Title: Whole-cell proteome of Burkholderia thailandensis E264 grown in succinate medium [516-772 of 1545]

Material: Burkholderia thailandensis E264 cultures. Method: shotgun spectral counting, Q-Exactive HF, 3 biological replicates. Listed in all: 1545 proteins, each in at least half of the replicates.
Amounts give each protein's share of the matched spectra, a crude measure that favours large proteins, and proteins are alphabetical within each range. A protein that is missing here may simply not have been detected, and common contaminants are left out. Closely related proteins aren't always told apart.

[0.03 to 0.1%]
argB (Acetylglutamate kinase); aroC (Chorismate synthase); BTH_I1420 (D-(-)-3-hydroxybutyrate oligomer hydrolase); ddl (D-alanine--D-alanine ligase); fabH (Beta-ketoacyl-[acyl-carrier-protein] synthase III); frr (Ribosome-recycling factor); glmU (Bifunctional protein GlmU); grpE (Protein GrpE); lpxA (Acyl-[acyl-carrier-protein]--UDP-N-acetylglucosamine O-acyltransferase); psd (Phosphatidylserine decarboxylase proenzyme); purT (Formate-dependent phosphoribosylglycinamide formyltransferase); pyrB (Aspartate carbamoyltransferase catalytic subunit); pyrH (Uridylate kinase); trpC (Indole-3-glycerol phosphate synthase); trpD (Anthranilate phosphoribosyltransferase); WP_004185395.1 (50S ribosomal protein L33).
WP_004191477.1 (50S ribosomal protein L35); WP_004192796.1 (RNA chaperone Hfq); WP_004192938.1 (50S ribosomal protein L20); WP_004193573.1 (response regulator transcription factor); WP_004193987.1 (P-II family nitrogen regulator); WP_004194025.1 (50S ribosomal protein L27); WP_004195249.1 (pantetheine-phosphate adenylyltransferase); WP_004198318.1 (RNA polymerase-binding protein DksA); WP_004199523.1 (two-component system response regulator OmpR); WP_004199857.1 (50S ribosomal protein L16); WP_004521233.1 (PspA/IM30 family protein [pseudomallei group]); WP_006025081.1 (TetR/AcrR family transcriptional regulator); WP_009888209.1 (N-acetyl-gamma-glutamyl-phosphate reductase); WP_009888218.1 (orotate phosphoribosyltransferase); WP_009888294.1 (DNA helicase RecQ); WP_009888479.1 (3-dehydroquinate synthase).
WP_009888481.1 (deoxyguanosinetriphosphate triphosphohydrolase); WP_009888491.1 (alanine:cation symporter family protein); WP_009888516.1 (ABC transporter substrate-binding protein); WP_009888563.1 (ubiquinol-cytochrome c reductase iron-sulfur subunit); WP_009888580.1 (type IVB secretion system protein IcmH/DotU); WP_009888592.1 (type VI secretion system contractile sheath small subunit); WP_009888602.1 (type VI secretion system protein TssA); WP_009888690.1 (redox-regulated ATPase YchF); WP_009888698.1 (DsbC family protein); WP_009888721.1 (phenylacetic acid degradation protein PaaN); WP_009888763.1 (UDP-N-acetylmuramoyl-L-alanyl-D-glutamate--2,6-diaminopimelate ligase); WP_009888795.1 (bifunctional glutamate N-acetyltransferase/amino-acid acetyltransferase ArgJ); WP_009889051.1 (4-hydroxy-tetrahydrodipicolinate reductase); WP_009889067.1 (phosphogluconate dehydratase); WP_009889090.1 (OsmC family protein); WP_009889177.1 (class I SAM-dependent RNA methyltransferase).
WP_009889181.1 (PqiC family protein); WP_009889197.1 (preprotein translocase subunit YajC); WP_009889266.1 (polynucleotide adenylyltransferase PcnB); WP_009889296.1 (glycosyltransferase family 1 protein); WP_009889299.1 (GDP-mannose 4,6-dehydratase); WP_009889372.1 (peptidoglycan-associated lipoprotein Pal); WP_009889398.1 (YqjD family protein); WP_009889416.1 (fumarylacetoacetase); WP_009889423.1 (2-hydroxyacid dehydrogenase); WP_009889459.1 (peptidase S1); WP_009889482.1 (DUF2957 domain-containing protein); WP_009889584.1 (glucose-1-phosphate thymidylyltransferase RfbA); WP_009889585.1 (dTDP-4-dehydrorhamnose 3,5-epimerase); WP_009889653.1 (threo-3-hydroxy-L-aspartate ammonia-lyase); WP_009889813.1 (FAD-dependent monooxygenase); WP_009889850.1 (lipopolysaccharide assembly protein LapB).
WP_009889990.1 (ACP S-malonyltransferase); WP_009890024.1 (sigma-54 dependent transcriptional regulator); WP_009890063.1 (aspartate aminotransferase family protein); WP_009890121.1 (glutamine synthetase family protein); WP_009890153.1 (oxygen sensor histidine kinase FixL); WP_009890254.1 (immunity 52 family protein); WP_009890300.1 (DHH family phosphoesterase); WP_009890316.1 (TauD/TfdA family dioxygenase); WP_009890318.1 (methyltransferase domain-containing protein); WP_009890407.1 (ATP-binding cassette domain-containing protein); WP_009890409.1 (glutathione peroxidase); WP_009890489.1 (hypothetical protein); WP_009890661.1 (NADP-dependent oxidoreductase); WP_009890669.1 (folate-binding protein YgfZ); WP_009890679.1 (ankyrin repeat domain-containing protein); WP_009890736.1 (peroxiredoxin).
WP_009890789.1 (thioredoxin TrxA); WP_009890825.1 (tetratricopeptide repeat protein); WP_009890829.1 (ribosome biogenesis GTPase Der); WP_009890839.1 (protease modulator HflC); WP_009890855.1 (outer membrane protein assembly factor BamD); WP_009890958.1 (LacI family DNA-binding transcriptional regulator); WP_009890971.1 (hypothetical protein); WP_009891130.1 (glutathione S-transferase N-terminal domain-containing protein); WP_009891169.1 (cobaltochelatase subunit CobN); WP_009891171.1 (cobalamin biosynthesis protein CobW); WP_009891199.1 (lysine N(6)-hydroxylase/L-ornithine N(5)-oxygenase family protein); WP_009891312.1 (sulfate ABC transporter ATP-binding protein); WP_009891341.1 (NADP(H)-dependent aldo-keto reductase); WP_009891410.1 (N-acetylmuramoyl-L-alanine amidase); WP_009891518.1 (SMC-Scp complex subunit ScpB); WP_009891607.1 (SDR family oxidoreductase).
WP_009891613.1 (CBS domain-containing protein); WP_009891683.1 (iron-containing alcohol dehydrogenase); WP_009891700.1 (CoA transferase); WP_009891777.1 (type VI secretion system tip protein VgrG); WP_009891888.1 (exopolyphosphatase); WP_009891899.1 (phosphate signaling complex protein PhoU); WP_009891936.1 (glutathione S-transferase); WP_009892107.1 (phosphoglycerate dehydrogenase); WP_009892184.1 (triose-phosphate isomerase); WP_009892270.1 (SDR family oxidoreductase); WP_009892315.1 (RcnB family protein); WP_009892384.1 (ATP-binding cassette domain-containing protein); WP_009892432.1 (nitrate/sulfonate/bicarbonate ABC transporter ATP-binding protein); WP_009892456.1 (aldehyde dehydrogenase family protein); WP_009892479.1 (iron-sulfur cluster carrier protein ApbC); WP_009892485.1 (translocation/assembly module TamB domain-containing protein).
WP_009892530.1 (CysB family HTH-type transcriptional regulator); WP_009892570.1 (4-hydroxy-3-methylbut-2-enyl diphosphate reductase); WP_009892692.1 (thioredoxin); WP_009892840.1 (FAD-binding protein); WP_009892842.1 (DUF4142 domain-containing protein); WP_009892942.1 (ubiquinone biosynthesis regulatory protein kinase UbiB); WP_009892958.1 (amino acid deaminase); WP_009893002.1 (BMA_0021/BMA_0022 family TOMM bacteriocin); WP_009893003.1 (BMA_0021/BMA_0022 family TOMM bacteriocin); WP_009893082.1 (signal recognition particle-docking protein FtsY); WP_009893216.1 (D-amino acid aminotransferase); WP_009893238.1 (ferritin-like domain-containing protein); WP_009893343.1 (bile acid:sodium symporter); WP_009893587.1 (exodeoxyribonuclease III); WP_009893834.1 (adenosylcobalamin-dependent ribonucleoside-diphosphate reductase); WP_009893900.1 (CDP-glucose 4,6-dehydratase).
WP_009893911.1 (hypothetical protein); WP_009894052.1 (NAD(P)-binding domain-containing protein); WP_009894350.1 (2-oxo acid dehydrogenase subunit E2); WP_009894379.1 (nitroreductase family protein); WP_009894387.1 (Hsp20/alpha crystallin family protein); WP_009894421.1 (ABC transporter substrate-binding protein); WP_009894495.1 (glycine C-acetyltransferase); WP_009894575.1 (aldehyde dehydrogenase (NADP(+))); WP_009894662.1 (extracellular solute-binding protein); WP_009894736.1 (type VI secretion system membrane subunit TssM); WP_009894911.1 (M20 family metallopeptidase); WP_009895304.1 (acetate/propionate family kinase); WP_009895352.1 (alcohol dehydrogenase AdhP); WP_009895540.1 (Dyp-type peroxidase); WP_009895567.1 (hypothetical protein); WP_009895610.1 (polysaccharide biosynthesis/export family protein).
WP_009895665.1 (alpha-hydroxy-acid oxidizing protein); WP_009895736.1 (polyprenyl synthetase family protein); WP_009895928.1 (hypothetical protein); WP_009895937.1 (patatin-like phospholipase family protein); WP_009896339.1 (methylcrotonoyl-CoA carboxylase); WP_009896594.1 (NYN domain-containing protein); WP_009896603.1 (serine hydrolase); WP_009896608.1 (glutathione ABC transporter substrate-binding protein GsiB); WP_009896791.1 (TauD/TfdA family dioxygenase); WP_009896828.1 (alpha/beta hydrolase); WP_009896916.1 (hypothetical protein); WP_009897172.1 (UDP-N-acetylglucosamine 1-carboxyvinyltransferase); WP_009897210.1 (ABC transporter substrate-binding protein); WP_009897344.1 (malonic semialdehyde reductase); WP_009897370.1 (alkene reductase); WP_009897447.1 (universal stress protein).
WP_009897448.1 (universal stress protein); WP_009897472.1 (DUF4892 domain-containing protein); WP_009897685.1 (NADH:flavin oxidoreductase/NADH oxidase); WP_009897799.1 (xanthine dehydrogenase family protein molybdopterin-binding subunit); WP_009897826.1 (M20 family metallopeptidase); WP_009897850.1 (amylo-alpha-1,6-glucosidase); WP_009897916.1 (3-hydroxyisobutyrate dehydrogenase); WP_009903825.1 (potassium-transporting ATPase subunit KdpB); WP_009903988.1 (aminopeptidase P N-terminal domain-containing protein); WP_009907667.1 (bifunctional hydroxymethylpyrimidine kinase/phosphomethylpyrimidine kinase); WP_009908669.1 (polyhydroxyalkanoate depolymerase); WP_011400833.1 (NAD(P)-dependent oxidoreductase); WP_011401193.1 (fatty acyl-AMP ligase); WP_011401481.1 (hemin uptake protein HemP); WP_011401552.1 (indoleacetamide hydrolase); WP_011401796.1 (TOMM system kinase/cyclase fusion protein).
WP_011401913.1 (EAL domain-containing protein); WP_011401977.1 (UDP-N-acetylmuramate:L-alanyl-gamma-D-glutamyl-meso-diaminopimelate ligase); WP_011402116.1 (gamma-glutamyl-gamma-aminobutyrate hydrolase); WP_011402148.1 (ribonuclease III); WP_011402343.1 (alpha/beta hydrolase); WP_011402450.1 (MFS transporter); WP_019255325.1 (ribonucleotide-diphosphate reductase subunit beta); WP_025369785.1 (polysaccharide export protein); WP_025369843.1 (amidase); WP_025369985.1 (TonB-dependent hemoglobin/transferrin/lactoferrin family receptor); WP_025370205.1 (TetR/AcrR family transcriptional regulator); WP_025988572.1 (GTP cyclohydrolase I FolE); WP_038707739.1 (collagenase); WP_038707809.1 (dicarboxylate/amino acid:cation symporter); WP_080511460.1 (glutamate-5-semialdehyde dehydrogenase); WP_180985235.1 (3-phosphoshikimate 1-carboxyvinyltransferase).

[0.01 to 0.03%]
BTH_I1015 (Probable transcriptional regulatory protein BTH_I1015); glk (Bifunctional protein glk); glmM (Phosphoglucosamine mutase); panB (3-methyl-2-oxobutanoate hydroxymethyltransferase); WP_004186134.1 (acetolactate synthase small subunit); WP_009888462.1 (diaminopimelate decarboxylase); WP_009888604.1 (OmpA family protein); WP_009888814.1 (polyprenyl synthetase family protein); WP_009889001.1 (orotidine-5'-phosphate decarboxylase); WP_009889088.1 (dihydroorotase); WP_009889195.1 (protein translocase subunit SecF); WP_009889279.1 (DNA mismatch repair endonuclease MutL); WP_009889381.1 (SDR family NAD(P)-dependent oxidoreductase); WP_009889837.1 (prephenate dehydratase); WP_009889970.1 (molybdopterin molybdotransferase MoeA); WP_009890159.1 (IclR family transcriptional regulator); WP_009890646.1 (fatty-acid--CoA ligase); WP_009890694.1 (peptidoglycan-binding protein LysM); WP_009890727.1 (replicative DNA helicase); WP_009890769.1 (helix-hairpin-helix domain-containing protein); WP_009890837.1 (FtsH protease activity modulator HflK); WP_009890921.1 (TIGR01244 family phosphatase); WP_009890936.1 (efflux RND transporter permease subunit); WP_009891075.1 (phosphotransferase family protein); WP_009891254.1 (ABC transporter substrate-binding protein); WP_009891377.1 (enoyl-CoA hydratase/isomerase family protein); WP_009891531.1 (antibiotic biosynthesis monooxygenase); WP_009891709.1 (hypothetical protein); WP_009891962.1 (3-hydroxyacyl-CoA dehydrogenase); WP_009892449.1 (NAD+ synthase).
WP_009892493.1 (ParA family protein); WP_009892586.1 (carboxylating nicotinate-nucleotide diphosphorylase); WP_009892701.1 (Lrp/AsnC family transcriptional regulator); WP_009893103.1 (GNAT family N-acetyltransferase); WP_009893179.1 (glutamate--cysteine ligase); WP_009893326.1 (hydroxymethylglutaryl-CoA lyase); WP_009893663.1 (BREX-2 system phosphatase PglZ); WP_009893759.1 (type VI secretion system baseplate subunit TssK); WP_009894049.1 (gamma-aminobutyraldehyde dehydrogenase); WP_009894101.1 (3-oxoadipyl-CoA thiolase); WP_009894196.1 (H-NS histone family protein); WP_009894266.1 (carbon starvation protein A); WP_009894481.1 (ParB/RepB/Spo0J family partition protein); WP_009894758.1 (ImpE protein); WP_009894888.1 (non-ribosomal peptide synthetase); WP_009895288.1 (deoxyribose-phosphate aldolase); WP_009895472.1 (Rieske 2Fe-2S domain-containing protein); WP_009895506.1 (methyl-accepting chemotaxis protein); WP_009895576.1 (N-acetylmuramoyl-L-alanine amidase); WP_009895667.1 (YbaK/EbsC family protein); WP_009896042.1 (hypothetical protein); WP_009896587.1 (class I SAM-dependent methyltransferase); WP_009896629.1 (3-deoxy-7-phosphoheptulonate synthase); WP_009896698.1 (zinc-binding alcohol dehydrogenase family protein); WP_009896842.1 (alpha/beta fold hydrolase); WP_009897270.1 (methyl-accepting chemotaxis protein); WP_009897298.1 (cystathionine gamma-synthase family protein); WP_009897449.1 (response regulator transcription factor); WP_009897577.1 (cytosine deaminase); WP_011400957.1 (AMP nucleosidase).
WP_011401507.1 (dicarboxylate/amino acid:cation symporter); WP_011401794.1 (hypothetical protein); WP_011401973.1 (zinc-ribbon domain-containing protein); WP_011402095.1 (bifunctional diaminohydroxyphosphoribosylaminopyrimidine deaminase/5-amino-6-(5-phosphoribosylamino)uracil reductase RibD); WP_011402125.1 (MetQ/NlpA family ABC transporter substrate-binding protein).